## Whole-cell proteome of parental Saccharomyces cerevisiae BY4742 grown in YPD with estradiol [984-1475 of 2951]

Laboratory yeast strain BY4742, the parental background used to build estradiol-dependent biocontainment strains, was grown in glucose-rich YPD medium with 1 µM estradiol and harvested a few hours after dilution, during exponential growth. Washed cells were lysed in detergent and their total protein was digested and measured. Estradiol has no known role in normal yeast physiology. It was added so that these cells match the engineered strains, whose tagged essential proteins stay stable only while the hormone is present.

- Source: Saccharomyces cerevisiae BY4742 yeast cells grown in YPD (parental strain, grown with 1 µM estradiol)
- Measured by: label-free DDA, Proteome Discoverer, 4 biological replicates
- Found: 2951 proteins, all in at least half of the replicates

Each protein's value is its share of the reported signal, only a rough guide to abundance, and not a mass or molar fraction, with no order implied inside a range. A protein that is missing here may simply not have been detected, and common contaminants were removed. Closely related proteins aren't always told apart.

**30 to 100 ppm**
ABF1 (ARS-binding factor 1); ACH1 (Acetyl-CoA hydrolase); ADE8 (Phosphoribosylglycinamide formyltransferase); AFG2 (ATPase family gene 2 protein); AIM29 (Altered inheritance rate of mitochondria protein 29); AIM45 (Probable electron transfer flavoprotein subunit alpha, mitochondrial); AKR1 (Palmitoyltransferase AKR1); ALG9 (Alpha-1,2-mannosyltransferase ALG9); ALT1 (Alanine aminotransferase, mitochondrial); APL5 (AP-3 complex subunit delta); ARC18 (Actin-related protein 2/3 complex subunit 3).
ARF2 (ADP-ribosylation factor 2); ARG1 (Argininosuccinate synthase); ARG4 (Argininosuccinate lyase); ARG7 (Arginine biosynthesis bifunctional protein ArgJ, mitochondrial); ARI1 (NADPH-dependent aldehyde reductase ARI1); ARL1 (ADP-ribosylation factor-like protein 1); ARO10 (Transaminated amino acid decarboxylase); ARP7 (Actin-related protein 7); ATP16 (ATP synthase subunit delta, mitochondrial); ATP17 (ATP synthase subunit f, mitochondrial); BCH1 (Protein BCH1).
BEM2 (GTPase-activating protein BEM2/IPL2); BNA1 (3-hydroxyanthranilate 3,4-dioxygenase); BNA5 (Kynureninase); BRE5 (UBP3-associated protein BRE5); CAB2 (Phosphopantothenate--cysteine ligase CAB2); CAF20 (Cap-associated protein CAF20); CAP2 (F-actin-capping protein subunit beta); CDC11 (Cell division control protein 11); CDC53 (Cell division control protein 53); CDC73 (Cell division control protein 73); CHD1 (Chromo domain-containing protein 1).
CHO1 (CDP-diacylglycerol--serine O-phosphatidyltransferase); CIR1 (Probable electron transfer flavoprotein subunit beta); CIS3 (Cell wall mannoprotein CIS3); CKA1 (Casein kinase II subunit alpha); CKA2 (Casein kinase II subunit alpha'); CLC1 (Clathrin light chain); CMS1 (Protein CMS1); CNS1 (Hsp70/Hsp90 co-chaperone CNS1); CPA1 (Carbamoyl phosphate synthase arginine-specific small chain); CPS1 (Carboxypeptidase S); CTR9 (RNA polymerase-associated protein CTR9).
CUZ1 (CDC48-associated ubiquitin-like/zinc finger protein 1); CYC1 (Cytochrome c isoform 1); CYC8 (General transcriptional corepressor CYC8); DBP8 (ATP-dependent RNA helicase DBP8); DDP1 (Diphosphoinositol polyphosphate phosphohydrolase DDP1); DET1 (Broad-range acid phosphatase DET1); DIC1 (Mitochondrial dicarboxylate transporter); DIP2 (U3 small nucleolar RNA-associated protein 12); DNM1 (Dynamin-related protein DNM1); DOT5 (Peroxiredoxin DOT5); DPH5 (Diphthine methyl ester synthase).
DPL1 (Sphingosine-1-phosphate lyase); DRE2 (Fe-S cluster assembly protein DRE2); DRS2 (Phospholipid-transporting ATPase DRS2); DSK2 (Ubiquitin domain-containing protein DSK2); DUR1,2 (Urea amidolyase); DUS3 (tRNA-dihydrouridine(47) synthase [NAD(P)(+)]); ECM14 (Inactive metallocarboxypeptidase ECM14); ECM25 (Protein ECM25); ELP6 (Elongator complex protein 6); EMC2 (ER membrane protein complex subunit 2); EMC4 (ER membrane protein complex subunit 4).
EMP70 (Transmembrane 9 superfamily member 1); EMW1 (Essential for maintenance of the cell wall protein 1); ENP2 (Ribosome biogenesis protein ENP2); ENT3 (Epsin-3); ENT4 (Epsin-4); ERG12 (Mevalonate kinase); ERG2 (C-8 sterol isomerase ERG2); ERG25 (C-4 methylsterol oxidase ERG25); ERG3 (Delta(7)-sterol 5(6)-desaturase ERG3); ERG5 (C-22 sterol desaturase ERG5); ERG8 (Phosphomevalonate kinase).
ERJ5 (ER-localized J domain-containing protein 5); ERO1 (Endoplasmic oxidoreductin-1); ERV29 (ER-derived vesicles protein ERV29); ERV46 (ER-derived vesicles protein ERV46); ESF2 (Pre-rRNA-processing protein ESF2); EUG1 (Protein disulfide-isomerase EUG1); EXG1 (Glucan 1,3-beta-glucosidase I/II); FES1 (Hsp70 nucleotide exchange factor FES1); FET3 (Iron transport multicopper oxidase FET3); FET5 (Iron transport multicopper oxidase FET5); FMP41 (Oxaloacetate tautomerase FMP41, mitochondrial).
FMP52 (Protein FMP52, mitochondrial); FOL2 (GTP cyclohydrolase 1); FRE1 (Ferric/cupric reductase transmembrane component 1); FSF1 (Sideroflexin FSF1); FTR1 (Plasma membrane iron permease); FUS3 (Mitogen-activated protein kinase FUS3); GAD1 (Glutamate decarboxylase); GAS3 (Probable 1,3-beta-glucanosyltransferase GAS3); GBP2 (Serine/arginine (SR)-type shuttling mRNA binding protein GBP2); GCD1 (Translation initiation factor eIF2B subunit gamma); GCD10 (tRNA (adenine(58)-N(1))-methyltransferase non-catalytic subunit TRM6).
GCD7 (Translation initiation factor eIF2B subunit beta); GCV3 (Glycine cleavage system H protein, mitochondrial); GEA2 (ARF guanine-nucleotide exchange factor 2); GET4 (Golgi to ER traffic protein 4); GIM5 (Prefoldin subunit 5); GLO2 (Hydroxyacylglutathione hydrolase, cytoplasmic isozyme); GRE2 (NADPH-dependent methylglyoxal reductase GRE2); GRX1 (Glutaredoxin-1); GUT2 (Glycerol-3-phosphate dehydrogenase, mitochondrial); GYP6 (GTPase-activating protein GYP6); HEM1 (5-aminolevulinate synthase, mitochondrial).
HEM12 (Uroporphyrinogen decarboxylase); HEM3 (Porphobilinogen deaminase); HHO1 (Histone H1); HMG1 (3-hydroxy-3-methylglutaryl-coenzyme A reductase 1); HMO1 (High mobility group protein 1); HOG1 (Mitogen-activated protein kinase HOG1); HSP42 (Heat shock protein 42); HTZ1 (Histone H2A.Z); HXT1 (Low-affinity glucose transporter HXT1); HXT2 (High-affinity glucose transporter HXT2); IKI1 (Elongator complex protein 5).
INP53 (Polyphosphatidylinositol phosphatase INP53); IPI3 (Pre-rRNA-processing protein IPI3); IRC24 (Benzil reductase ((S)-benzoin forming) IRC24); ISD11 (Protein ISD11); KAP104 (Importin subunit beta-2); KAP122 (Importin beta-like protein KAP122); KEL3 (Kelch repeat-containing protein 3); KGD2 (Dihydrolipoyllysine-residue succinyltransferase component of 2-oxoglutarate dehydrogenase complex, mitochondrial); KIN2 (Serine/threonine-protein kinase KIN2); KRE6 (Beta-glucan synthesis-associated protein KRE6); KRI1 (Protein KRI1).
KTR3 (Probable mannosyltransferase KTR3); LCP5 (U3 small nucleolar ribonucleoprotein protein LCP5); LHS1 (Heat shock protein 70 homolog LHS1); LIP1 (Ceramide synthase subunit LIP1); LOC1 (60S ribosomal subunit assembly/export protein LOC1); LSB1 (LAS seventeen-binding protein 1); LSM1 (LSM1-LSM7 complex subunit LSM1); LSM12 (Protein LSM12); LSM4 (LSM complex subunit LSM4); LSM7 (LSM complex subunit LSM7); LSM8 (LSM2-LSM8 complex subunit LSM8).
LTP1 (Low molecular weight phosphotyrosine protein phosphatase); LYP1 (Lysine-specific permease); LYS1 (Saccharopine dehydrogenase [NAD(+), L-lysine-forming]); LYS21 (Homocitrate synthase, mitochondrial); LYS4 (Homoaconitase, mitochondrial); MAK16 (Protein MAK16); MCA1 (Metacaspase-1); MCM5 (Minichromosome maintenance protein 5); MCM6 (DNA replication licensing factor MCM6); MDM20 (N-terminal acetyltransferase B complex subunit MDM20); MDM38 (Mitochondrial distribution and morphology protein 38).
MET22 (3'(2'),5'-bisphosphate nucleotidase); MEX67 (mRNA export factor MEX67); MGM101 (Mitochondrial genome maintenance protein MGM101); MKT1 (Post-transcriptional regulator MKT1); MLC1 (Myosin light chain 1); MLP1 (Protein MLP1); MMS2 (Ubiquitin-conjugating enzyme variant MMS2); MNN1 (Alpha-1,3-mannosyltransferase MNN1); MNN10 (Probable alpha-1,6-mannosyltransferase MNN10); MNN9 (Mannan polymerase complexes subunit MNN9); MRI1 (Methylthioribose-1-phosphate isomerase).
MRN1 (RNA-binding protein MRN1); MRPL3 (Large ribosomal subunit protein mL44); MRPL36 (Large ribosomal subunit protein bL31m); MSC1 (Meiotic sister chromatid recombination protein 1); NAB2 (Nuclear polyadenylated RNA-binding protein NAB2); NAM7 (ATP-dependent helicase NAM7); NCE102 (Non-classical export protein 2); NCE103 (Carbonic anhydrase); NET1 (Nucleolar protein NET1); NFS1 (Cysteine desulfurase, mitochondrial); NFU1 (NifU-like protein, mitochondrial).
NIC96 (Nucleoporin NIC96); NMA1 (Nicotinamide/nicotinic acid mononucleotide adenylyltransferase 1); NMT1 (Glycylpeptide N-tetradecanoyltransferase); NOP14 (Nucleolar complex protein 14); NOP16 (Nucleolar protein 16); NOP53 (Ribosome biogenesis protein NOP53); NOP6 (Nucleolar protein 6); NOP9 (Nucleolar protein 9); NPC2 (Phosphatidylglycerol/phosphatidylinositol transfer protein); NPL4 (Nuclear protein localization protein 4); NPL6 (Chromatin structure-remodeling complex subunit RSC7).
NRD1 (Protein NRD1); NSA1 (Ribosome biogenesis protein NSA1); NTH1 (Cytosolic neutral trehalase); NUP133 (Nucleoporin NUP133); NUP145 (Nucleoporin NUP145); NUP157 (Nucleoporin NUP157); NUP159 (Nucleoporin NUP159); NUP170 (Nucleoporin NUP170); NUP57 (Nucleoporin NUP57); NUP60 (Nucleoporin NUP60); NVJ2 (Nucleus-vacuole junction protein 2).
OCH1 (Initiation-specific alpha-1,6-mannosyltransferase); ODC1 (Mitochondrial 2-oxodicarboxylate carrier 1); OM45 (Mitochondrial outer membrane protein OM45); OSH7 (Oxysterol-binding protein homolog 7); OXP1 (5-oxoprolinase); PAM16 (Mitochondrial import inner membrane translocase subunit TIM16); PAR32 (Protein PAR32); PBI2 (Protease B inhibitor 2); PBP1 (PAB1-binding protein 1); PDX1 (Pyruvate dehydrogenase complex protein X component, mitochondrial); PEP3 (Vacuolar membrane protein PEP3).
PEX25 (Peroxisomal membrane protein PEX25); PGA2 (Processing of GAS1 and ALP protein 2); PHB1 (Prohibitin-1); PIS1 (CDP-diacylglycerol--inositol 3-phosphatidyltransferase); PNP1 (Purine nucleoside phosphorylase); POL12 (DNA polymerase alpha subunit B); POL5 (rDNA transcriptional regulator POL5); POM152 (Nucleoporin POM152); PPX1 (Polyphosphatase); PRC1 (Carboxypeptidase Y); PRS4 (Ribose-phosphate pyrophosphokinase 4).
PSG1 (PMA1 stabilization in the Golgi protein 1); PSP2 (Protein PSP2); PTC3 (Protein phosphatase 2C homolog 3); PUF3 (mRNA-binding protein PUF3); PUF4 (Pumilio homology domain family member 4); PUP1 (Proteasome subunit beta type-2); PUP3 (Proteasome subunit beta type-3); PUS4 (tRNA pseudouridine synthase 4); PXR1 (Protein PXR1); RAT1 (5'-3' exoribonuclease 2); RBL2 (Tubulin-specific chaperone A).
RCK2 (Serine/threonine-protein kinase RCK2); RDH54 (DNA repair and recombination protein RDH54); RDL2 (Thiosulfate sulfurtransferase RDL2, mitochondrial); RET1 (DNA-directed RNA polymerase III subunit RPC2); RFA2 (Replication factor A protein 2); RFC1 (Replication factor C subunit 1); RFC2 (Replication factor C subunit 2); RFC3 (Replication factor C subunit 3); RFC4 (Replication factor C subunit 4); RFC5 (Replication factor C subunit 5); RIA1 (Ribosome assembly protein 1).
RIO2 (Serine/threonine-protein kinase RIO2); RIP1 (Cytochrome b-c1 complex subunit Rieske, mitochondrial); RIX1 (Pre-rRNA-processing protein RIX1); RNQ1 ([PIN+] prion protein RNQ1); ROK1 (ATP-dependent RNA helicase ROK1); RPB8 (DNA-directed RNA polymerases I, II, and III subunit RPABC3); RPC10 (DNA-directed RNA polymerases I, II, and III subunit RPABC4); RPC82 (DNA-directed RNA polymerase III subunit RPC3); RPF1 (Ribosome production factor 1); RPL14B (Large ribosomal subunit protein eL14B); RPN12 (26S proteasome regulatory subunit RPN12).
RQC2 (Ribosome quality control complex subunit 2); RRP15 (Ribosomal RNA-processing protein 15); RRP8 (25S rRNA (adenine(645)-N(1))-methyltransferase); RRS1 (Regulator of ribosome biosynthesis); RSC3 (Chromatin structure-remodeling complex protein RSC3); RSC4 (Chromatin structure-remodeling complex subunit RSC4); RSN1 (Uncharacterized protein RSN1); RTF1 (RNA polymerase-associated protein RTF1); RTG2 (Retrograde regulation protein 2); RTT103 (Regulator of Ty1 transposition protein 103); SAG1 (Alpha-agglutinin).
SAS10 (Something about silencing protein 10); SCD6 (Protein SCD6); SCW4 (Probable family 17 glucosidase SCW4); SDO1 (Ribosome maturation protein SDO1); SDS22 (Protein phosphatase 1 regulatory subunit SDS22); SEC17 (Alpha-soluble NSF attachment protein); SEC28 (Coatomer subunit epsilon); SEH1 (Nucleoporin SEH1); SEY1 (Protein SEY1); SHP1 (UBX domain-containing protein 1); SHS1 (Seventh homolog of septin 1).
SIT4 (Serine/threonine-protein phosphatase PP1-1); SKI2 (Antiviral helicase SKI2); SKP1 (Suppressor of kinetochore protein 1); SLA1 (Actin cytoskeleton-regulatory complex protein SLA1); SLY1 (Protein SLY1); SNC2 (Synaptobrevin homolog 2); SNX4 (Sorting nexin-4); SOF1 (Protein SOF1); SOL2 (6-phosphogluconolactonase-like protein 2); SPA2 (Protein SPA2); SRP102 (Signal recognition particle receptor subunit beta).
SRP21 (Signal recognition particle subunit SRP21); SRP40 (Suppressor protein SRP40); SSF1 (Ribosome biogenesis protein SSF1); SSO2 (Protein SSO2); STE3 (Pheromone a factor receptor); STT3 (Dolichyl-diphosphooligosaccharide--protein glycosyltransferase subunit STT3); SUR2 (Sphingolipid C4-hydroxylase SUR2); SWP1 (Dolichyl-diphosphooligosaccharide--protein glycosyltransferase subunit SWP1); SYH1 (SMY2 homolog 2); TAF5 (SAGA complex/transcription factor TFIID complex subunit TAF5); TFG1 (Transcription initiation factor IIF subunit alpha).
THO1 (Protein THO1); TIM23 (Mitochondrial import inner membrane translocase subunit TIM23); TIM50 (Mitochondrial import inner membrane translocase subunit TIM50); TMA20 (Translation machinery-associated protein 20); TMA22 (Translation machinery-associated protein 22); TMA46 (Translation machinery-associated protein 46); TOM1 (E3 ubiquitin-protein ligase TOM1); TOM20 (Mitochondrial import receptor subunit TOM20); TOM22 (Mitochondrial import receptor subunit TOM22); TPD3 (Protein phosphatase PP2A regulatory subunit A); TRA1 (SAGA complex/NuA4 acetyltransferase complex subunit TRA1).
TSC13 (Very-long-chain enoyl-CoA reductase); TSR1 (Ribosome biogenesis protein TSR1); TY1A-OL (Transposon Ty1-OL Gag polyprotein); UBC13 (Ubiquitin-conjugating enzyme E2 13); UBC9 (SUMO-conjugating enzyme UBC9); UBP1 (Ubiquitin carboxyl-terminal hydrolase 1); UBP14 (Ubiquitin carboxyl-terminal hydrolase 14); UBP2 (Ubiquitin carboxyl-terminal hydrolase 2); UFD2 (E4 ubiquitin-protein ligase UFD2); USO1 (Intracellular protein transport protein USO1); UTP11 (U3 small nucleolar RNA-associated protein 11).
UTP14 (U3 small nucleolar RNA-associated protein 14); UTP15 (U3 small nucleolar RNA-associated protein 15); UTP23 (rRNA-processing protein UTP23); UTP25 (U3 small nucleolar RNA-associated protein 25); UTP5 (U3 small nucleolar RNA-associated protein 5); UTP6 (U3 small nucleolar RNA-associated protein 6); UTP7 (U3 small nucleolar RNA-associated protein 7); UTP9 (U3 small nucleolar RNA-associated protein 9); VID27 (Vacuolar import and degradation protein 27); VPS74 (Vacuolar protein sorting-associated protein 74); YBP1 (YAP1-binding protein 1).
YBR056W (Uncharacterized glycosyl hydrolase YBR056W); YDL086W (Putative carboxymethylenebutenolidase); YET1 (Endoplasmic reticulum transmembrane protein 1); YGL039W (Putative uncharacterized oxidoreductase YGL039W); YGR130C (Uncharacterized protein YGR130C); YGR210C (Uncharacterized GTP-binding protein YGR210C); YJU3 (Monoglyceride lipase); YKL033W-A (Probable pseudouridine-5'-phosphatase YKL033W-A); YLR257W (Uncharacterized protein YLR257W); YML131W (Uncharacterized membrane protein YML131W); YMR196W (Uncharacterized protein YMR196W).
YMR209C (Uncharacterized protein YMR209C); YNL108C (Uncharacterized protein YNL108C); YOL057W (Probable dipeptidyl peptidase 3); YOR283W (Broad-specificity phosphatase YOR283W); YPR148C (Uncharacterized protein YPR148C); YPR172W (Pyridoxamine 5'-phosphate oxidase homolog); YSA1 (ADP-ribose pyrophosphatase); YTA12 (Mitochondrial inner membrane m-AAA protease component YTA12); ZRC1 (Vacuolar zinc transporter ZRC1); ZTA1 (Probable quinone oxidoreductase).

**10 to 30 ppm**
AIM2 (Protein AIM2); AIM41 (Altered inheritance of mitochondria protein 41, mitochondrial); ALG2 (Alpha-1,3/1,6-mannosyltransferase ALG2); APD1 (Actin patches distal protein 1); ARC15 (Actin-related protein 2/3 complex subunit 5); ARP9 (Actin-like protein ARP9); BET4 (Geranylgeranyl transferase type-2 subunit alpha); BFR2 (Protein BFR2); CAF16 (CCR4-associated factor 16); CBP3 (Protein CBP3, mitochondrial); CDC21 (Thymidylate synthase); CEX1 (Cytoplasmic export protein 1).
CNA1 (Serine/threonine-protein phosphatase 2B catalytic subunit A1); CTR1 (Copper transport protein CTR1); CUE5 (Ubiquitin-binding protein CUE5); DBP6 (ATP-dependent RNA helicase DBP6); DOP1 (Protein DOP1); DPH2 (2-(3-amino-3-carboxypropyl)histidine synthase subunit 2); ECM15 (UPF0045 protein ECM15); EFR3 (Protein EFR3); EHD3 (Small ribosomal subunit protein mS47); ELO2 (Fatty acid elongase 2); EPS1 (ER-retained PMA1-suppressing protein 1); FCY2 (Purine-cytosine permease FCY2).
FUN30 (ATP-dependent helicase FUN30); GAA1 (GPI transamidase component GAA1); GCD14 (tRNA (adenine(58)-N(1))-methyltransferase catalytic subunit TRM61); GLC3 (1,4-alpha-glucan-branching enzyme); GLO1 (Glyoxalase I); GRH1 (GRASP65 homolog protein 1); HFD1 (Fatty aldehyde dehydrogenase HFD1); HIS6 (1-(5-phosphoribosyl)-5-[(5-phosphoribosylamino)methylideneamino] imidazole-4-carboxamide isomerase); HOC1 (Putative glycosyltransferase HOC1); IDP2 (Isocitrate dehydrogenase [NADP] cytoplasmic); IMH1 (Golgin IMH1); LDB7 (Chromatin structure-remodeling complex protein RSC14).
LRO1 (Phospholipid:diacylglycerol acyltransferase); LSB5 (LAS seventeen-binding protein 5); LSM6 (LSM complex subunit LSM6); MAM33 (Mitochondrial acidic protein MAM33); MAS2 (Mitochondrial-processing peptidase subunit alpha); MCX1 (ATP-dependent clpX-like chaperone, mitochondrial); MCY1 (Putative mitochondrial cysteine synthase); MDJ1 (DnaJ homolog 1, mitochondrial); MEF1 (Elongation factor G, mitochondrial); MET10 (Sulfite reductase [NADPH] flavoprotein component); MIC10 (MICOS complex subunit MIC10); MIC60 (MICOS complex subunit MIC60).
MNP1 (Large ribosomal subunit protein bL12m); MNT3 (Alpha-1,3-mannosyltransferase MNT3); MPD2 (Protein disulfide isomerase MPD2); MPP10 (U3 small nucleolar RNA-associated protein MPP10); MRS6 (Rab proteins geranylgeranyltransferase component A); MSH2 (DNA mismatch repair protein MSH2); MSN5 (Protein MSN5); MSS51 (Protein MSS51, mitochondrial); NAS6 (Probable 26S proteasome regulatory subunit p28); NDI1 (Rotenone-insensitive NADH-ubiquinone oxidoreductase, mitochondrial); NHP6B (Non-histone chromosomal protein 6B); NOB1 (20S-pre-rRNA D-site endonuclease NOB1).
NUP188 (Nucleoporin NUP188); OSH6 (Oxysterol-binding protein homolog 6); OSM1 (Fumarate reductase 2); PAM18 (Mitochondrial import inner membrane translocase subunit TIM14); PAP1 (Poly(A) polymerase); PBP4 (Protein PBP4); PEX11 (Peroxisomal membrane protein PMP27); PHO91 (Low-affinity phosphate transporter PHO91); POL1 (DNA polymerase alpha catalytic subunit A); PPH22 (Serine/threonine-protein phosphatase PP2A-2 catalytic subunit); PRM15 (Phosphoribomutase); PRS2 (Ribose-phosphate pyrophosphokinase 2).
PTM1 (Membrane protein PTM1); RAI1 (Decapping nuclease RAI1); RAP1 (DNA-binding protein RAP1); RCF2 (Respiratory supercomplex factor 2, mitochondrial); RCN2 (Regulator of calcineurin 2); REI1 (Cytoplasmic 60S subunit biogenesis factor REI1); RER1 (Protein RER1); RLF2 (Chromatin assembly factor 1 subunit A); ROT2 (Glucosidase 2 subunit alpha); RPB4 (DNA-directed RNA polymerase II subunit RPB4); RPB7 (DNA-directed RNA polymerase II subunit RPB7); RPC53 (DNA-directed RNA polymerase III subunit RPC4).
RRP17 (Ribosomal RNA-processing protein 17); RRP36 (rRNA biogenesis protein RRP36); RRP6 (Exosome complex exonuclease RRP6); RRP7 (Ribosomal RNA-processing protein 7); RSC9 (Chromatin structure-remodeling complex subunit RSC9); RTT10 (tRNA (34-2'-O)-methyltransferase regulator RTT10); SCJ1 (DnaJ-related protein SCJ1); SCS7 (Ceramide very long chain fatty acid hydroxylase SCS7); SDA1 (Protein SDA1); SEC65 (Signal recognition particle subunit SEC65); SEC66 (Translocation protein SEC66); SER2 (Phosphoserine phosphatase).
SIN3 (Transcriptional regulatory protein SIN3); SKI6 (Exosome complex component SKI6); SLX9 (Ribosome biogenesis protein SLX9); SMC3 (Structural maintenance of chromosomes protein 3); SMI1 (Cell wall assembly regulator SMI1); SOP4 (Protein SOP4); SPC3 (Signal peptidase complex subunit 3); SPT15 (TATA-box-binding protein); SRP101 (Signal recognition particle receptor subunit alpha homolog); SRP14 (Signal recognition particle subunit SRP14); STE20 (Serine/threonine-protein kinase STE20); SUC2 (Invertase 2).
SWC4 (SWR1-complex protein 4); SYO1 (Synchronized import protein 1); TAF14 (Transcription initiation factor TFIID subunit 14); TCD2 (tRNA threonylcarbamoyladenosine dehydratase 2); TDA3 (Putative oxidoreductase TDA3); TOM71 (Protein TOM71); TOP1 (DNA topoisomerase 1); TPK2 (cAMP-dependent protein kinase type 2); TRL1 (tRNA ligase); TRM5 (tRNA (guanine(37)-N(1))-methyltransferase); TSR4 (20S rRNA accumulation protein 4); TWF1 (Twinfilin-1).
TYW1 (S-adenosyl-L-methionine-dependent tRNA 4-demethylwyosine synthase); UBR1 (E3 ubiquitin-protein ligase UBR1); UFD1 (Ubiquitin fusion degradation protein 1); URB2 (Nucleolar pre-ribosomal-associated protein 2); UTP18 (U3 small nucleolar RNA-associated protein 18); UTR2 (Congo red hypersensitive protein 2); YBL028C (UPF0642 protein YBL028C); YCR087C-A (UPF0743 protein YCR087C-A); YFR016C (Uncharacterized protein YFR016C); YGL242C (Ankyrin repeat-containing protein YGL242C); YGP1 (Protein YGP1); YGR266W (Uncharacterized protein YGR266W).
YIL108W (Putative zinc metalloproteinase YIL108W); YKL100C (Probable intramembrane protease YKL100C); YME1 (Mitochondrial inner membrane i-AAA protease supercomplex subunit YME1); YMR074C (Uncharacterized protein YMR074C); YND1 (Golgi apyrase); YOR131C (Uncharacterized hydrolase YOR131C); YRB2 (Ran-specific GTPase-activating protein 2); YRO2 (Protein YRO2); YVH1 (Tyrosine-protein phosphatase YVH1).